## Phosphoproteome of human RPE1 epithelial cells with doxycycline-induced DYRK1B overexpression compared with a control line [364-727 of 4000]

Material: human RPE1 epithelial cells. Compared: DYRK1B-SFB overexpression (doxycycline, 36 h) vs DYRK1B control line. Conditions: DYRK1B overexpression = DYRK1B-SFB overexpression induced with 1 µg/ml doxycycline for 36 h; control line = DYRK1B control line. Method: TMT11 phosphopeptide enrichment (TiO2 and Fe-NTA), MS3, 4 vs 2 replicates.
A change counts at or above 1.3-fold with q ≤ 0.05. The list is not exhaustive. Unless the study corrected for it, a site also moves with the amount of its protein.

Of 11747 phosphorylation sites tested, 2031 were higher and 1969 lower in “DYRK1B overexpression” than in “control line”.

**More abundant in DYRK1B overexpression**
VIM S49 [P08670]: 3×; ABLIM1 S655 [O14639]: 3×; METTL2B T152 [Q6P1Q9]: 3×; PCBP2 S189 [Q15366]: 3×; SP100 S180 [P23497]: 3×; DDX1 S481 [Q92499]: 2.9×; RBM27 T447 [Q9P2N5]: 2.9×; EIF2S2 S13 [P20042]: 2.9×; SYNPO2 S902 [Q9UMS6]: 2.9×; SIPA1L1 S1255 [O43166]: 2.9×; TNS3 S969 [Q68CZ2]: 2.9×; AVL9 S586 [Q8NBF6]: 2.9×; IRS2 S577 [Q9Y4H2]: 2.9×.
TP53BP2 S481 [Q13625]: 2.9×; LRP12 S749 [Q9Y561]: 2.9×; MAP1A S1812 [P78559]: 2.9×; CAMK2G S419 [Q13555]: 2.9×; SYNC S26 [Q9H7C4]: 2.9×; LASP1 T68 [Q14847]: 2.9×; KIF13B S1381 [Q9NQT8]: 2.9×; CTTNBP2NL S549 [Q9P2B4]: 2.9×; C1orf198 S37 [Q9H425]: 2.9×; DIDO1 S523 [Q9BTC0]: 2.9×; PLIN3 S241 [O60664]: 2.8×; GTF2F1 S433 [P35269]: 2.8×; PIKFYVE S1549 [Q9Y2I7]: 2.8×.
RACGAP1 S595 [Q9H0H5]: 2.8×; PIKFYVE S105 [Q9Y2I7]: 2.8×; EIF3J S13 [O75822]: 2.8×; PKP4 S314 [Q99569]: 2.8×; CFL2 S3 [Q9Y281]: 2.8×; CIC S2253 [Q96RK0]: 2.8×; ANK3 S1462 [Q12955]: 2.8×; NAA30 S152 [Q147X3]: 2.8×; S1PR3 S326 [Q99500]: 2.8×; KDM2A S558 [Q9Y2K7]: 2.8×; DLG5 S972 [Q8TDM6]: 2.8×; ARFGAP3 S212 [Q9NP61]: 2.8×; PANK2 S168 [Q9BZ23]: 2.8×.
ZNF655 S12 [Q8N720]: 2.8×; CRTC3 S370 [Q6UUV7]: 2.8×; GAB1 S683 [Q13480]: 2.8×; DIDO1 S1827 [Q9BTC0]: 2.8×; JPH2 S162 [Q9BR39]: 2.8×; CHM S651 [P24386]: 2.8×; SMARCA5 S137 [O60264]: 2.8×; SARAF S331 [Q96BY9]: 2.8×; RAB11FIP5 S553 [Q9BXF6]: 2.8×; RAB11FIP5 S549 [Q9BXF6]: 2.8×; PRUNE2 T2331 [Q8WUY3]: 2.7×; SLC38A7 S28 [Q9NVC3]: 2.7×; UACA S1353 [Q9BZF9]: 2.7×.
KMT2C S46 [Q8NEZ4]: 2.7×; CDC42EP1 S106 [Q00587]: 2.7×; MAP1A S1818 [P78559]: 2.7×; KIAA1671 S749 [Q9BY89]: 2.7×; GIGYF1 S538 [O75420]: 2.7×; USP24 S1398 [Q9UPU5]: 2.7×; PPP1CB T316 [P62140]: 2.7×; BAG4 S179 [O95429]: 2.7×; LRP1 S4523 [Q07954]: 2.7×; NEDD4L S449 [Q96PU5]: 2.7×; NEDD4L S448 [Q96PU5]: 2.7×; TRMT5 T494 [Q32P41]: 2.7×; GDF7 S39 [Q7Z4P5]: 2.7×.
RBM26 S518 [Q5T8P6]: 2.7×; NEK4 S661 [P51957]: 2.6×; MARK3 S380 [P27448]: 2.6×; LEMD2 S175 [Q8NC56]: 2.6×; PHLDB1 S489 [Q86UU1]: 2.6×; GGA3 S425 [Q9NZ52]: 2.6×; NCOA3 S866 [Q9Y6Q9]: 2.6×; MFF S258 [Q9GZY8]: 2.6×; PRUNE2 T588 [Q8WUY3]: 2.6×; PLEKHA5 S933 [Q9HAU0]: 2.6×; PRRC2A S456 [P48634]: 2.6×; AKAP1 S248 and/or S249 and/or S250 [Q92667]: 2.6×; EPB41L1 S650 [Q9H4G0]: 2.6×.
CDK17 S182 [Q00537]: 2.6×; CIRBP S138 [Q14011]: 2.6×; NUP93 S52 [Q8N1F7]: 2.6×; EIF4G2 T506 [P78344]: 2.6×; FMN2 S295 [Q9NZ56]: 2.6×; PRKDC S3205 [P78527]: 2.6×; CLOCK S427 [O15516]: 2.6×; RILPL1 T345 [Q5EBL4]: 2.6×; PITPNM1 Y1192 [O00562]: 2.6×; TMEM131 S1863 [Q92545]: 2.6×; SET S7 [Q01105]: 2.6×; TEX10 T29 [Q9NXF1]: 2.6×; BRAP S93 [Q7Z569]: 2.6×.
TINF2 T297 [Q9BSI4]: 2.5×; CDK18 S74 [Q07002]: 2.5×; PRUNE2 S576 [Q8WUY3]: 2.5×; MAP3K2 S239 [Q9Y2U5]: 2.5×; AKAP5 S22 [P24588]: 2.5×; RPS6KA4 S347 [O75676]: 2.5×; PAM S929 [P19021]: 2.5×; PRUNE2 S699 [Q8WUY3]: 2.5×; EIF3A S1364 [Q14152]: 2.5×; PATL1 S278 [Q86TB9]: 2.5×; RAB12 S106 [Q6IQ22]: 2.5×; SGTA T303 [O43765]: 2.5×; MAST2 S144 [Q6P0Q8]: 2.5×.
CABLES1 S168 [Q8TDN4]: 2.5×; LUZP1 T441 [Q86V48]: 2.5×; RABGAP1 S491 [Q9Y3P9]: 2.5×; TNS2 S931 [Q63HR2]: 2.5×; TEAD3 S148 [Q99594]: 2.5×; MAP1A S900 [P78559]: 2.5×; ATG9A S656 [Q7Z3C6]: 2.5×; PPP1R12A T700 [O14974]: 2.5×; TNS1 S1504 [Q9HBL0]: 2.5×; SMARCA2 S329 [P51531]: 2.5×; TGM2 S215 [P21980]: 2.5×; UBXN7 S288 [O94888]: 2.5×; CTTN S113 [Q14247]: 2.5×.
LMO7 S867 [Q8WWI1]: 2.5×; PARP4 T101 [Q9UKK3]: 2.5×; PHLDB1 S443 [Q86UU1]: 2.5×; FILIP1L S791 [Q4L180]: 2.5×; MAP1B T1633 [P46821]: 2.4×; XRN2 S473 [Q9H0D6]: 2.4×; ZC3HAV1 S378 [Q7Z2W4]: 2.4×; RFTN1 S220 [Q14699]: 2.4×; SURF2 T195 [Q15527]: 2.4×; SEC22B S177 [O75396]: 2.4×; PDE1C T5 [Q14123]: 2.4×; ASAP1 S1041 [Q9ULH1]: 2.4×; MAP1A S896 [P78559]: 2.4×.
SEC22B S137 [O75396]: 2.4×; EPN1 T460 [Q9Y6I3]: 2.4×; GAPDH S266 [P04406]: 2.4×; PJA2 S325 [O43164]: 2.4×; TBC1D2B S155 [Q9UPU7]: 2.4×; SPTBN1 S825 [Q01082]: 2.4×; SND1 S781 [Q7KZF4]: 2.4×; PFKL S775 [P17858]: 2.4×; MYO1E S1002 [Q12965]: 2.4×; MAFG S124 [O15525]: 2.4×; CASP7 S37 [P55210]: 2.4×; LMOD1 S85 [P29536]: 2.4×; EPS15 S324 [P42566]: 2.4×.
GYS1 S641 and/or S645 [P13807]: 2.4×; SARNP S163 [P82979]: 2.4×; GATAD2A T49 [Q86YP4]: 2.4×; TUT1 S644 [Q9H6E5]: 2.4×; FRS2 S172 [Q8WU20]: 2.4×; CALU S44 [O43852]: 2.4×; AKAP12 T285 [Q02952]: 2.4×; PPP1CA T320 [P62136]: 2.4×; PRNP Y218 [P04156]: 2.4×; GPATCH8 S1107 [Q9UKJ3]: 2.4×; BAZ2A S1770 [Q9UIF9]: 2.4×; MXRA8 S423 [Q9BRK3]: 2.4×; E2F7 S825 [Q96AV8]: 2.4×.
MAP4K4 S649 [O95819]: 2.4×; ACIN1 S499 [Q9UKV3]: 2.4×; ACIN1 S825 [Q9UKV3]: 2.4×; BCL2L13 S444 [Q9BXK5]: 2.4×; MTCL1 S1390 [Q9Y4B5]: 2.4×; PLEKHA2 S184 [Q9HB19]: 2.4×; PPP1R3G S86 [B7ZBB8]: 2.4×; PDE4DIP S1321 [Q5VU43]: 2.4×; SPRY2 S139 [O43597]: 2.4×; PAWR S231 [Q96IZ0]: 2.4×; USP8 S392 [P40818]: 2.4×; ZMYM2 S838 [Q9UBW7]: 2.4×; EML3 S176 [Q32P44]: 2.4×.
PFKFB2 S483 [O60825]: 2.4×; GSS S415 [P48637]: 2.3×; CUL9 S2438 [Q8IWT3]: 2.3×; MRPS16 T130 [Q9Y3D3]: 2.3×; SMC1A S957 [Q14683]: 2.3×; MARCKSL1 S48 [P49006]: 2.3×; EML4 S144 [Q9HC35]: 2.3×; TNS3 S1149 [Q68CZ2]: 2.3×; ITGB1 T777 [P05556]: 2.3×; PDLIM7 T251 [Q9NR12]: 2.3×; APBB2 S160 [Q92870]: 2.3×; MRC2 S1458 [Q9UBG0]: 2.3×; LIMCH1 S670 [Q9UPQ0]: 2.3×.

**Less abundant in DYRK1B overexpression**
MKI67 S2708 [P46013]: 3.1×; SETD2 S130 [Q9BYW2]: 3.1×; CCNF S577 [P41002]: 3.1×; FIP1L1 S259 [Q6UN15]: 3.1×; SENP6 S919 [Q9GZR1]: 3.1×; EIF2B4 T86 [Q9UI10]: 3.1×; DPYSL2 T514 [Q16555]: 3.1×; BAZ1B S349 [Q9UIG0]: 3.1×; RIF1 S1556 [Q5UIP0]: 3.1×; SKA3 S155 [Q8IX90]: 3.1×; NOLC1 T607 [Q14978]: 3×; HERC1 S4857 [Q15751]: 3×; PBRM1 S948 [Q86U86]: 3×; DCP1B S283 [Q8IZD4]: 3×; JUN T62 [P05412]: 3×; ORC6 T195 [Q9Y5N6]: 3×; CENPF S3023 [P49454]: 3×; UIMC1 S653 [Q96RL1]: 3×; FOSL1 S265 [P15407]: 3×; CLIP2 S294 [Q9UDT6]: 3×; NUCKS1 S181 [Q9H1E3]: 3×; DAB2IP S995 [Q5VWQ8]: 3×; FLOT1 S385 [O75955]: 3×; NIPBL S280 [Q6KC79]: 2.9×; NIFK T223 [Q9BYG3]: 2.9×; CDCA3 S44 [Q99618]: 2.9×; PWP1 T55 [Q13610]: 2.9×; BCL2L13 S420 [Q9BXK5]: 2.9×; KPNA2 T61 [P52292]: 2.9×.
ZNF407 S827 and/or T828 [Q9C0G0]: 2.9×; CENPF S3079 [P49454]: 2.9×; RFC1 S366 [P35251]: 2.9×; RRP36 S73 [Q96EU6]: 2.9×; MTDH S494 [Q86UE4]: 2.9×; RFFL S226 [Q8WZ73]: 2.9×; CD2AP S510 [Q9Y5K6]: 2.9×; MICAL3 S1704 [Q7RTP6]: 2.9×; HTT S419 [P42858]: 2.9×; MED1 S1401 [Q15648]: 2.9×; TCOF1 S233 [Q13428]: 2.9×; ERBIN S1158 [Q96RT1]: 2.9×; SMARCA5 S116 [O60264]: 2.9×; MKI67 T1844 [P46013]: 2.8×; TACC3 S71 [Q9Y6A5]: 2.8×; ZNF217 S570 [O75362]: 2.8×; MACIR S25 [Q96GV9]: 2.8×; RSF1 S397 [Q96T23]: 2.8×; FKBP15 S1114 [Q5T1M5]: 2.8×; EIF4ENIF1 S342 [Q9NRA8]: 2.8×; BAZ2A S1783 [Q9UIF9]: 2.8×; AHNAK S5552 [Q09666]: 2.8×; INSYN2B S100 [A6NMK8]: 2.8×; KDM2A S869 [Q9Y2K7]: 2.8×; PSIP1 T141 [O75475]: 2.8×; PHF23 S74 [Q9BUL5]: 2.8×; PCM1 S116 [Q15154]: 2.8×; RPRD2 S769 [Q5VT52]: 2.7×; DLGAP5 S662 [Q15398]: 2.7×.
SIPA1L1 S258 [O43166]: 2.7×; RAPGEF6 S230 [Q8TEU7]: 2.7×; MSH6 S14 [P52701]: 2.7×; ZC2HC1A T182 [Q96GY0]: 2.7×; TUT4 S209 [Q5TAX3]: 2.7×; WRN S1400 [Q14191]: 2.7×; NCAPD2 T1339 [Q15021]: 2.7×; NUCKS1 T179 [Q9H1E3]: 2.7×; RFC1 S368 [P35251]: 2.7×; TFAP4 S124 [Q01664]: 2.7×; ARRB1 S412 [P49407]: 2.6×; H4C1 S48 [P62805]: 2.6×; ESF1 S153 [Q9H501]: 2.6×; SOS1 S1161 [Q07889]: 2.6×; TDRD7 S859 [Q8NHU6]: 2.6×; ZNF592 S460 [Q92610]: 2.6×; NCBP3 S415 [Q53F19]: 2.6×; DLC1 S557 [Q96QB1]: 2.6×; MAP1S S729 [Q66K74]: 2.6×; NES S1409 [P48681]: 2.6×; ANKRD17 S1696 [O75179]: 2.6×; USP1 S67 [O94782]: 2.6×; NIFK T234 [Q9BYG3]: 2.6×; ZNF593 T132 [O00488]: 2.6×; AHNAK S3362 [Q09666]: 2.6×; CDC20 S72 [Q12834]: 2.6×; PTPN2 S304 [P17706]: 2.6×; PHLDB1 S220 [Q86UU1]: 2.6×; RPL14 S139 [P50914]: 2.6×.
GORASP2 S451 [Q9H8Y8]: 2.6×; BOD1L1 S3019 [Q8NFC6]: 2.6×; TPD52L2 S12 [O43399]: 2.5×; TOP2A T1397 [P11388]: 2.5×; MAP7D1 S70 [Q3KQU3]: 2.5×; RRBP1 T275 [Q9P2E9]: 2.5×; TNKS1BP1 T710 [Q9C0C2]: 2.5×; EME1 S117 [Q96AY2]: 2.5×; MAP7D1 S834 [Q3KQU3]: 2.5×; NOP58 S514 [Q9Y2X3]: 2.5×; DLG5 S1093 [Q8TDM6]: 2.5×; UCK1 S253 [Q9HA47]: 2.5×; PCM1 S119 [Q15154]: 2.5×; ILF3 S382 [Q12906]: 2.5×; NASP S726 [P49321]: 2.5×; KPNA2 S62 [P52292]: 2.5×; OBI1 S719 [Q5W0B1]: 2.5×; SVIL S467 [O95425]: 2.5×; SRCAP S568 [Q6ZRS2]: 2.5×; HJURP S412 [Q8NCD3]: 2.5×; CALD1 S789 [Q05682]: 2.5×; LIG1 S76 [P18858]: 2.5×; CUSTOS S179 [Q96C57]: 2.5×; RFFL S229 [Q8WZ73]: 2.5×; KNL1 S60 [Q8NG31]: 2.5×; TMPO S351 [P42166]: 2.5×; RRBP1 S615 [Q9P2E9]: 2.5×; TCOF1 S1410 [Q13428]: 2.5×; RSL1D1 T465 [O76021]: 2.5×.
ASXL2 S224 [Q76L83]: 2.5×; CNOT3 S299 [O75175]: 2.5×; TCOF1 S381 [Q13428]: 2.4×; CCNL2 S348 [Q96S94]: 2.4×; GTSE1 S262 [Q9NYZ3]: 2.4×; CDC20 S41 [Q12834]: 2.4×; MTA1 S576 [Q13330]: 2.4×; OTUD5 S508 [Q96G74]: 2.4×; OFD1 S686 [O75665]: 2.4×; NDRG3 S352 [Q9UGV2]: 2.4×; ZC3H14 S281 [Q6PJT7]: 2.4×; NUP153 S174 [P49790]: 2.4×; DEK S51 [P35659]: 2.4×; MUS81 S95 [Q96NY9]: 2.4×; SNIP1 S128 [Q8TAD8]: 2.4×; PCIF1 S116 [Q9H4Z3]: 2.4×; TCF20 S1522 [Q9UGU0]: 2.4×; STMN1 S25 [P16949]: 2.4×; MKI67 S127 [P46013]: 2.4×; MAP1B S1899 [P46821]: 2.4×; RYBP S101 [Q8N488]: 2.4×; ARHGAP21 S1742 [Q5T5U3]: 2.4×; GZF1 S613 [Q9H116]: 2.4×; CLSPN S83 [Q9HAW4]: 2.4×; ARL3 S5 [P36405]: 2.4×; TRMT112 S119 [Q9UI30]: 2.4×; DDX21 S71 [Q9NR30]: 2.4×; TAF15 S438 [Q92804]: 2.4×; SPEN S1278 [Q96T58]: 2.4×.
CLASP2 S529 [O75122]: 2.4×; AKR7A2 S255 [O43488]: 2.4×; WDR43 S77 [Q15061]: 2.4×; MKI67 S125 [P46013]: 2.4×; MKI67 S651 [P46013]: 2.4×; MTCL1 S87 [Q9Y4B5]: 2.3×; SF3A1 S451 [Q15459]: 2.3×; CHAF1B S410 [Q13112]: 2.3×; CALD1 T726 [Q05682]: 2.3×; EZH2 S366 [Q15910]: 2.3×; MELK S505 [Q14680]: 2.3×; ATP8B1 S1223 [O43520]: 2.3×; DLG5 S1795 [Q8TDM6]: 2.3×; EPN1 T464 [Q9Y6I3]: 2.3×; AFAP1 S711 [Q8N556]: 2.3×; AFDN S1779 [P55196]: 2.3×; CDCA7L S139 [Q96GN5]: 2.3×; CEP152 S1461 [O94986]: 2.3×; NDC1 S406 [Q9BTX1]: 2.3×; AHNAK S511 [Q09666]: 2.3×; RBL1 S650 [P28749]: 2.3×; RB1 S249 [P06400]: 2.3×; SVIL S1120 [O95425]: 2.3×; HNRNPA1 S199 [P09651]: 2.3×; MIA3 S1906 [Q5JRA6]: 2.3×; CLSPN S1289 [Q9HAW4]: 2.3×; ZNF622 S143 [Q969S3]: 2.3×; MRTFA S156 [Q969V6]: 2.3×; NCL S67 [P19338]: 2.3×.
NF2 S10 [P35240]: 2.3×; LIMCH1 S681 [Q9UPQ0]: 2.3×; MREG S213 [Q8N565]: 2.3×; SNTB1 T214 [Q13884]: 2.3×; PHF6 S204 [Q8IWS0]: 2.3×; YTHDF2 S39 [Q9Y5A9]: 2.3×; FOXP4 S86 [Q8IVH2]: 2.3×; MARCKS S27 [P29966]: 2.3×.